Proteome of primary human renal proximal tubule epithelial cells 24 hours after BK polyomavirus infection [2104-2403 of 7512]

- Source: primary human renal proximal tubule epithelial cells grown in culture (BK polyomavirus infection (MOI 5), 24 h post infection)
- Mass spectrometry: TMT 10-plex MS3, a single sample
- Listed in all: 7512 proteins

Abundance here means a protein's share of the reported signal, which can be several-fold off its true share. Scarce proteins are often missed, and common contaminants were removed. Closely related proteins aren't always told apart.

2104. FAHD1, Oxaloacetate tautomerase FAHD1, mitochondrial; 0.013%
2105. GPD2, Glycerol-3-phosphate dehydrogenase, mitochondrial; 0.013%
2106. MGA, MAX gene-associated protein; 0.013%
2107. LARP4B, La-related protein 4B; 0.013%
2108. MRPL1, Large ribosomal subunit protein uL1m; 0.013%
2109. CYB5R3, NADH-cytochrome b5 reductase 3; 0.013%
2110. PMS2, Mismatch repair endonuclease PMS2; 0.013%
2111. TRMT5, tRNA (guanine(37)-N(1))-methyltransferase; 0.013%
2112. TWF2, Twinfilin-2; 0.013%
2113. ARAP1, Arf-GAP with Rho-GAP domain, ANK repeat and PH domain-containing protein 1; 0.013%
2114. ECE1, Endothelin-converting enzyme 1; 0.013%
2115. SNRPD3, Small nuclear ribonucleoprotein Sm D3; 0.013%
2116. FMNL1, Formin-like protein 1; 0.013%
2117. SRSF10, Serine/arginine-rich splicing factor 10; 0.013%
2118. KLHL13, Kelch-like protein 13; 0.013%
2119. EIF2B1, Translation initiation factor eIF2B subunit alpha; 0.013%
2120. FIBP, Acidic fibroblast growth factor intracellular-binding protein; 0.013%
2121. UAP1, UDP-N-acetylhexosamine pyrophosphorylase; 0.013%
2122. KPNA2, Importin subunit alpha-1; 0.013%
2123. CRIP2, Cysteine-rich protein 2; 0.013%
2124. HMOX2, Heme oxygenase 2; 0.013%
2125. ADD1, Alpha-adducin; 0.013%
2126. HSPA14, Heat shock 70 kDa protein 14; 0.013%
2127. MYOF, Myoferlin; 0.013%
2128. MTHFS, 5-formyltetrahydrofolate cyclo-ligase; 0.013%
2129. UQCRFS1, Cytochrome b-c1 complex subunit Rieske, mitochondrial; 0.013%
2130. EWSR1, RNA-binding protein EWS; 0.013%
2131. TPD52L2, Tumor protein D54; 0.013%
2132. CHUK, Inhibitor of nuclear factor kappa-B kinase subunit alpha; 0.013%
2133. SBF1, Myotubularin-related protein 5; 0.013%
2134. IRF2BPL, Probable E3 ubiquitin-protein ligase IRF2BPL; 0.013%
2135. ARHGEF10, Rho guanine nucleotide exchange factor 10; 0.013%
2136. CDC73, Parafibromin; 0.013%
2137. CDKN2AIP, CDKN2A-interacting protein; 0.013%
2138. RPRD2, Regulation of nuclear pre-mRNA domain-containing protein 2; 0.013%
2139. ACBD5, Acyl-CoA-binding domain-containing protein 5; 0.013%
2140. DIS3L2, DIS3-like exonuclease 2; 0.013%
2141. TSC22D1, TSC22 domain family protein 1; 0.013%
2142. SP100, Nuclear autoantigen Sp-100; 0.013%
2143. GNA11, Guanine nucleotide-binding protein subunit alpha-11; 0.013%
2144. FGD6, FYVE, RhoGEF and PH domain-containing protein 6; 0.013%
2145. GTF2F1, General transcription factor IIF subunit 1; 0.013%
2146. HERC4, Probable E3 ubiquitin-protein ligase HERC4; 0.013%
2147. TOR1AIP1, Torsin-1A-interacting protein 1; 0.013%
2148. VTA1, Vacuolar protein sorting-associated protein VTA1 homolog; 0.013%
2149. PGM2, Phosphopentomutase; 0.013%
2150. NOC2L, Nucleolar complex protein 2 homolog; 0.013%
2151. NSRP1, Nuclear speckle splicing regulatory protein 1; 0.013%
2152. SH3BGRL3, SH3 domain-binding glutamic acid-rich-like protein 3; 0.013%
2153. PXDN, Peroxidasin homolog; 0.013%
2154. CPOX, Oxygen-dependent coproporphyrinogen-III oxidase, mitochondrial; 0.013%
2155. ACAD9, Complex I assembly factor ACAD9, mitochondrial; 0.013%
2156. GTF2E1, General transcription factor IIE subunit 1; 0.013%
2157. ZNF185, Zinc finger protein 185; 0.013%
2158. EIF3M, Eukaryotic translation initiation factor 3 subunit M; 0.012%
2159. CWC27, Spliceosome-associated protein CWC27 homolog; 0.012%
2160. CHTF18, Chromosome transmission fidelity protein 18 homolog; 0.012%
2161. SEPT10, Septin 10, isoform CRA_c; 0.012%
2162. MOGS, Mannosyl-oligosaccharide glucosidase; 0.012%
2163. MAPK14, Mitogen-activated protein kinase 14; 0.012%
2164. OSBPL11, Oxysterol-binding protein-related protein 11; 0.012%
2165. RABEP2, Rab GTPase-binding effector protein 2; 0.012%
2166. FAM120B, Constitutive coactivator of peroxisome proliferator-activated receptor gamma; 0.012%
2167. NUP54, Nucleoporin p54; 0.012%
2168. MOSPD2, Motile sperm domain-containing protein 2; 0.012%
2169. CCDC86, Coiled-coil domain-containing protein 86; 0.012%
2170. MYO19, Unconventional myosin-XIX; 0.012%
2171. RNH1, Ribonuclease inhibitor; 0.012%
2172. CFL2, Cofilin-2; 0.012%
2173. CASP3, Caspase-3; 0.012%
2174. RFC1, Replication factor C subunit 1; 0.012%
2175. FNDC3B, Fibronectin type III domain-containing protein 3B; 0.012%
2176. SUGP1, SURP and G-patch domain-containing protein 1; 0.012%
2177. AP4E1, AP-4 complex subunit epsilon-1; 0.012%
2178. PALS2, Protein PALS2; 0.012%
2179. SPTLC1, Serine palmitoyltransferase 1; 0.012%
2180. SRSF3, Serine/arginine-rich splicing factor 3; 0.012%
2181. HEBP1, Heme-binding protein 1; 0.012%
2182. MTA1, Metastasis-associated protein MTA1; 0.012%
2183. TACC1, Transforming acidic coiled-coil-containing protein 1; 0.012%
2184. BYSL, Bystin; 0.012%
2185. PRXL2A, Peroxiredoxin-like 2A; 0.012%
2186. KIF14, Kinesin-like protein KIF14; 0.012%
2187. XRCC4, DNA repair protein XRCC4; 0.012%
2188. UBE2L3, Ubiquitin-conjugating enzyme E2 L3; 0.012%
2189. NAE1, NEDD8-activating enzyme E1 regulatory subunit; 0.012%
2190. TAOK3, Serine/threonine-protein kinase TAO3; 0.012%
2191. DDX39A, ATP-dependent RNA helicase DDX39A; 0.012%
2192. EXOC3, Exocyst complex component 3; 0.012%
2193. CUX1, Homeobox protein cut-like 1; 0.012%
2194. FTO, Alpha-ketoglutarate-dependent dioxygenase FTO; 0.012%
2195. HELLS, Lymphoid-specific helicase; 0.012%
2196. TUBGCP2, Gamma-tubulin complex component 2; 0.012%
2197. ANAPC4, Anaphase-promoting complex subunit 4; 0.012%
2198. IMPDH1, Inosine-5'-monophosphate dehydrogenase 1; 0.012%
2199. P3H3, Prolyl 3-hydroxylase 3; 0.012%
2200. HLA-A, HLA class I histocompatibility antigen, A alpha chain; 0.012%
2201. ANO6, Anoctamin-6; 0.012%
2202. ANP32A, Acidic leucine-rich nuclear phosphoprotein 32 family member A; 0.012%
2203. HNRNPLL, Heterogeneous nuclear ribonucleoprotein L-like; 0.012%
2204. AP3M1, AP-3 complex subunit mu-1; 0.012%
2205. SH3BP4, SH3 domain-binding protein 4; 0.012%
2206. CBS, Cystathionine beta-synthase; 0.012%
2207. DAZAP1, DAZ-associated protein 1; 0.012%
2208. RIPK2, Receptor-interacting serine/threonine-protein kinase 2; 0.012%
2209. EIF2B2, Translation initiation factor eIF2B subunit beta; 0.012%
2210. THOC5, THO complex subunit 5; 0.012%
2211. NAXE, NAD(P)H-hydrate epimerase; 0.012%
2212. MAP4K3, Mitogen-activated protein kinase kinase kinase kinase 3; 0.012%
2213. AKAP8L, A-kinase anchor protein 8-like; 0.012%
2214. ACAD10, Acyl-CoA dehydrogenase family member 10; 0.012%
2215. H1-3, Histone H1.3; 0.012%
2216. SESTD1, SEC14 domain and spectrin repeat-containing protein 1; 0.012%
2217. PPIH, Peptidyl-prolyl cis-trans isomerase H; 0.012%
2218. TMX1, Thioredoxin-related transmembrane protein 1; 0.012%
2219. GPX8, Probable glutathione peroxidase 8; 0.012%
2220. TBRG4, FAST kinase domain-containing protein 4; 0.012%
2221. DNM1, Dynamin-1; 0.012%
2222. PPIF, Peptidyl-prolyl cis-trans isomerase F, mitochondrial; 0.012%
2223. EIF2B3, Translation initiation factor eIF2B subunit gamma; 0.012%
2224. PHF2, Lysine-specific demethylase PHF2; 0.012%
2225. SMARCE1, SWI/SNF-related matrix-associated actin-dependent regulator of chromatin subfamily E member 1; 0.012%
2226. FAM98B, Protein FAM98B; 0.012%
2227. LRWD1, Leucine-rich repeat and WD repeat-containing protein 1; 0.012%
2228. CHD3, Chromodomain-helicase-DNA-binding protein 3; 0.012%
2229. IFIT5, Interferon-induced protein with tetratricopeptide repeats 5; 0.012%
2230. IGBP1, Immunoglobulin-binding protein 1; 0.012%
2231. PDAP1, 28 kDa heat- and acid-stable phosphoprotein; 0.012%
2232. LRRC8C, Volume-regulated anion channel subunit LRRC8C; 0.012%
2233. TBK1, Serine/threonine-protein kinase TBK1; 0.012%
2234. SKIC8, Superkiller complex protein 8; 0.012%
2235. TEP1, Telomerase protein component 1; 0.012%
2236. STK3, Serine/threonine-protein kinase 3; 0.012%
2237. CSRP1, Cysteine and glycine-rich protein 1; 0.012%
2238. BCAR1, Breast cancer anti-estrogen resistance protein 1; 0.012%
2239. CHTOP, Chromatin target of PRMT1 protein; 0.012%
2240. THUMPD3, tRNA (guanine(6)-N(2))-methyltransferase THUMP3; 0.012%
2241. GNPNAT1, Glucosamine 6-phosphate N-acetyltransferase; 0.012%
2242. ABCB1, ATP-dependent translocase ABCB1; 0.012%
2243. LRRC8D, Volume-regulated anion channel subunit LRRC8D; 0.012%
2244. ASMTL, Probable bifunctional dTTP/UTP pyrophosphatase/methyltransferase protein; 0.012%
2245. GPX1, Glutathione peroxidase 1; 0.012%
2246. MPHOSPH8, M-phase phosphoprotein 8; 0.012%
2247. EIF2D, Eukaryotic translation initiation factor 2D; 0.012%
2248. PPAN, Suppressor of SWI4 1 homolog; 0.012%
2249. PRPF40A, Pre-mRNA-processing factor 40 homolog A; 0.012%
2250. IGFBP4, Insulin-like growth factor-binding protein 4; 0.012%
2251. IPO11, Importin-11; 0.012%
2252. PCNT, Pericentrin; 0.012%
2253. PSMD9, 26S proteasome non-ATPase regulatory subunit 9; 0.012%
2254. FLRT3, Leucine-rich repeat transmembrane protein FLRT3; 0.012%
2255. MYEF2, Myelin expression factor 2; 0.012%
2256. PFDN5, Prefoldin subunit 5; 0.012%
2257. SKIC2, Superkiller complex protein 2; 0.012%
2258. NT5DC1, 5'-nucleotidase domain-containing protein 1; 0.012%
2259. CSNK2A2, Casein kinase II subunit alpha'; 0.012%
2260. SETD2, Histone-lysine N-methyltransferase SETD2; 0.012%
2261. TOMM6, Mitochondrial import receptor subunit TOM6 homolog; 0.012%
2262. PEX1, Peroxisomal ATPase PEX1; 0.012%
2263. PHIP, PH-interacting protein; 0.012%
2264. ACSF2, Medium-chain acyl-CoA ligase ACSF2, mitochondrial; 0.012%
2265. PEX14, Peroxisomal membrane protein PEX14; 0.012%
2266. RPA3, Replication protein A 14 kDa subunit; 0.012%
2267. TRA2B, Transformer-2 protein homolog beta; 0.012%
2268. AK1, Adenylate kinase isoenzyme 1; 0.012%
2269. SPTBN4, Spectrin beta chain, non-erythrocytic 4; 0.012%
2270. YME1L1, ATP-dependent zinc metalloprotease YME1L1; 0.012%
2271. UTP6, U3 small nucleolar RNA-associated protein 6 homolog; 0.012%
2272. CRNKL1, Crooked neck-like protein 1; 0.012%
2273. PTCD3, Small ribosomal subunit protein mS39; 0.012%
2274. CHLSN, Protein cholesin; 0.012%
2275. GSTM1, Glutathione S-transferase Mu 1; 0.012%
2276. STAM2, Signal transducing adapter molecule 2; 0.012%
2277. RRP1, Ribosomal RNA processing protein 1 homolog A; 0.012%
2278. GGA1, ADP-ribosylation factor-binding protein GGA1; 0.012%
2279. RPS27L, 40S ribosomal protein S27-like; 0.012%
2280. MAT2B, Methionine adenosyltransferase 2 subunit beta; 0.012%
2281. PPP3CB, Serine/threonine-protein phosphatase 2B catalytic subunit beta isoform; 0.012%
2282. PSMD13, 26S proteasome non-ATPase regulatory subunit 13; 0.012%
2283. NCAPD3, Condensin-2 complex subunit D3; 0.012%
2284. NCDN, Neurochondrin; 0.012%
2285. PLBD2, Putative phospholipase B-like 2; 0.012%
2286. SAMD9, Sterile alpha motif domain-containing protein 9; 0.012%
2287. MKLN1, Muskelin; 0.012%
2288. GNG12, Guanine nucleotide-binding protein G(I)/G(S)/G(O) subunit gamma-12; 0.012%
2289. KIFC1, Kinesin-like protein KIFC1; 0.012%
2290. CMTR1, Cap-specific mRNA (nucleoside-2'-O-)-methyltransferase 1; 0.012%
2291. PALS1, Protein PALS1; 0.012%
2292. PKN2, Serine/threonine-protein kinase N2; 0.012%
2293. UXS1, UDP-glucuronic acid decarboxylase 1; 0.012%
2294. GSTM2, Glutathione S-transferase Mu 2; 0.012%
2295. PPP1R21, Protein phosphatase 1 regulatory subunit 21; 0.012%
2296. CAMK2G, Calcium/calmodulin-dependent protein kinase type II subunit gamma; 0.012%
2297. P3H4, Endoplasmic reticulum protein SC65; 0.012%
2298. COG7, Conserved oligomeric Golgi complex subunit 7; 0.012%
2299. CD151, CD151 antigen; 0.012%
2300. DCXR, L-xylulose reductase; 0.012%
2301. PAK1, Serine/threonine-protein kinase PAK 1; 0.012%
2302. DDX54, ATP-dependent RNA helicase DDX54; 0.012%
2303. ARMC8, Armadillo repeat-containing protein 8; 0.012%
2304. PC, Pyruvate carboxylase, mitochondrial; 0.012%
2305. PITPNA, Phosphatidylinositol transfer protein alpha isoform; 0.012%
2306. ARHGEF7, Rho guanine nucleotide exchange factor 7; 0.012%
2307. SDHAF2, Succinate dehydrogenase assembly factor 2, mitochondrial; 0.012%
2308. RIPOR1, Rho family-interacting cell polarization regulator 1; 0.012%
2309. MMAA, Methylmalonic aciduria type A protein, mitochondrial; 0.012%
2310. TOPBP1, DNA topoisomerase 2-binding protein 1; 0.012%
2311. PIK3R2, Phosphatidylinositol 3-kinase regulatory subunit beta; 0.012%
2312. NKRF, NF-kappa-B-repressing factor; 0.012%
2313. GYS1, Glycogen [starch] synthase, muscle; 0.012%
2314. SEPTIN8, Septin-8; 0.012%
2315. RABL6, Rab-like protein 6; 0.012%
2316. MAPK3, Mitogen-activated protein kinase 3; 0.012%
2317. ATP2C1, Calcium-transporting ATPase type 2C member 1; 0.012%
2318. CYC1, Cytochrome c1, heme protein, mitochondrial; 0.012%
2319. CYRIB, CYFIP-related Rac1 interactor B; 0.012%
2320. MAPKAPK3, MAP kinase-activated protein kinase 3; 0.012%
2321. GCLM, Glutamate--cysteine ligase regulatory subunit; 0.012%
2322. VPS33A, Vacuolar protein sorting-associated protein 33A; 0.012%
2323. MRPL39, Large ribosomal subunit protein mL39; 0.012%
2324. KIF3A, Kinesin-like protein KIF3A; 0.012%
2325. TMED9, Transmembrane emp24 domain-containing protein 9; 0.012%
2326. SURF6, Surfeit locus protein 6; 0.012%
2327. CALCOCO1, Calcium-binding and coiled-coil domain-containing protein 1; 0.012%
2328. ARFGAP2, ADP-ribosylation factor GTPase-activating protein 2; 0.012%
2329. VIRMA, Protein virilizer homolog; 0.012%
2330. MPHOSPH10, U3 small nucleolar ribonucleoprotein protein MPP10; 0.012%
2331. DDX6, Probable ATP-dependent RNA helicase DDX6; 0.012%
2332. TBC1D23, TBC1 domain family member 23; 0.012%
2333. ECHDC1, Ethylmalonyl-CoA decarboxylase; 0.012%
2334. PNKP, Bifunctional polynucleotide phosphatase/kinase; 0.012%
2335. MICALL1, MICAL-like protein 1; 0.012%
2336. CTTNBP2NL, CTTNBP2 N-terminal-like protein; 0.012%
2337. OSBPL6, Oxysterol-binding protein-related protein 6; 0.012%
2338. AIP, AH receptor-interacting protein; 0.012%
2339. PDK1, [Pyruvate dehydrogenase (acetyl-transferring)] kinase isozyme 1, mitochondrial; 0.012%
2340. FAM98A, Protein FAM98A; 0.012%
2341. VPS33B, Vacuolar protein sorting-associated protein 33B; 0.012%
2342. VPS45, Vacuolar protein sorting-associated protein 45; 0.012%
2343. MARK3, MAP/microtubule affinity-regulating kinase 3; 0.012%
2344. SH3GLB2, Endophilin-B2; 0.012%
2345. MAP3K7, Mitogen-activated protein kinase kinase kinase 7; 0.012%
2346. RTCA, RNA 3'-terminal phosphate cyclase; 0.012%
2347. DYSF, Dysferlin; 0.012%
2348. U2AF2, Splicing factor U2AF 65 kDa subunit; 0.012%
2349. RLF, Zinc finger protein Rlf; 0.012%
2350. DHX33, ATP-dependent RNA helicase DHX33; 0.012%
2351. XPOT, Exportin-T; 0.012%
2352. CAPZA1, F-actin-capping protein subunit alpha-1; 0.012%
2353. ABHD14B, Putative protein-lysine deacylase ABHD14B; 0.012%
2354. CSTB, Cystatin-B; 0.012%
2355. NVL, Nuclear valosin-containing protein-like; 0.012%
2356. UBXN4, UBX domain-containing protein 4; 0.012%
2357. TST, Thiosulfate sulfurtransferase; 0.012%
2358. DGCR8, Microprocessor complex subunit DGCR8; 0.012%
2359. STRN4, Striatin-4; 0.012%
2360. LOXL2, Lysyl oxidase homolog 2; 0.012%
2361. MPI, Mannose-6-phosphate isomerase; 0.012%
2362. GAN, Gigaxonin; 0.012%
2363. MBNL1, Muscleblind-like protein 1; 0.011%
2364. RBM47, RNA-binding protein 47; 0.011%
2365. ZNF462, Zinc finger protein 462; 0.011%
2366. EXOC2, Exocyst complex component 2; 0.011%
2367. ELMO2, Engulfment and cell motility protein 2; 0.011%
2368. FOXK1, Forkhead box protein K1; 0.011%
2369. ZFHX3, Zinc finger homeobox protein 3; 0.011%
2370. BAIAP2L1, BAR/IMD domain-containing adapter protein 2-like 1; 0.011%
2371. GOLGA5, Golgin subfamily A member 5; 0.011%
2372. TASOR2, Protein TASOR 2; 0.011%
2373. GNPAT, Dihydroxyacetone phosphate acyltransferase; 0.011%
2374. RCC1, Regulator of chromosome condensation; 0.011%
2375. RPP30, Ribonuclease P protein subunit p30; 0.011%
2376. MRPS7, 28S ribosomal protein S7, mitochondrial; 0.011%
2377. BCAP29, B-cell receptor-associated protein 29; 0.011%
2378. GTF3C2, General transcription factor 3C polypeptide 2; 0.011%
2379. RAE1, mRNA export factor RAE1; 0.011%
2380. LAMP1, Lysosome-associated membrane glycoprotein 1; 0.011%
2381. EGLN1, Egl nine homolog 1; 0.011%
2382. MRPS9, Small ribosomal subunit protein uS9m; 0.011%
2383. CIAPIN1, Anamorsin; 0.011%
2384. NIPSNAP1, Protein NipSnap homolog 1; 0.011%
2385. SUZ12, Polycomb protein SUZ12; 0.011%
2386. OXSR1, Serine/threonine-protein kinase OSR1; 0.011%
2387. RFC3, Replication factor C subunit 3; 0.011%
2388. CWF19L1, CWF19-like protein 1; 0.011%
2389. TTC12, Tetratricopeptide repeat protein 12; 0.011%
2390. EPB41, Protein 4.1; 0.011%
2391. DOCK11, Dedicator of cytokinesis protein 11; 0.011%
2392. GOPC, Golgi-associated PDZ and coiled-coil motif-containing protein; 0.011%
2393. CCDC93, Coiled-coil domain-containing protein 93; 0.011%
2394. UBE2H, Ubiquitin-conjugating enzyme E2 H; 0.011%
2395. PLK1, Serine/threonine-protein kinase PLK1; 0.011%
2396. MRPS26, Small ribosomal subunit protein mS26; 0.011%
2397. SFXN3, Sideroflexin-3; 0.011%
2398. NDUFB7, NADH dehydrogenase [ubiquinone] 1 beta subcomplex subunit 7; 0.011%
2399. ARSB, Arylsulfatase B; 0.011%
2400. SF3B4, Splicing factor 3B subunit 4; 0.011%
2401. NDRG1, Protein NDRG1; 0.011%
2402. TPMT, Thiopurine S-methyltransferase; 0.011%
2403. DNAJB11, DnaJ homolog subfamily B member 11; 0.011%